GLYMA_18G130500 Dehydrogenase E1 component domain-containing protein in Glycine max

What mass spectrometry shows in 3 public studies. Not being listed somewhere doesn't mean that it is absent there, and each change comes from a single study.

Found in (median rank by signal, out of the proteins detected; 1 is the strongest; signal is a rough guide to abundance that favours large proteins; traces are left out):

leaf [rank 1700 of 7200 (1 study)]
alternative protein food [rank 1900 of 4300 (1 study)]
root [rank 3500 of 5500 (1 study)]